## RRP9 Ribosomal RNA processing 9, U3 small nucleolar RNA binding protein, Sus scrofa

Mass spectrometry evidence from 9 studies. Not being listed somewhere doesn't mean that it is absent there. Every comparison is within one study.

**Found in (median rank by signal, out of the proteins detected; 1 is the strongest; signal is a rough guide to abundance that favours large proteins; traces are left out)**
- pancreatic ductal organoids; rank 1300 of 8300 (1 study)
- endometrium; rank 2000 of 5100 (1 study)
- peripheral blood mononuclear cells; rank 1600 of 2800 (1 study)
- pancreas; rank 2500 of 6500 (2 studies, 2100 to 2900)
- granulosa cells; rank 2200 of 4300 (1 study)
- anterior pituitary cells; rank 3000 of 6400 (1 study)
- liver; rank 3100 of 5600 (1 study)

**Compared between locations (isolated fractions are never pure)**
- jejunum vs proximal colon, in gastrointestinal mucus of adult pig: 1.6-fold lower (n=3)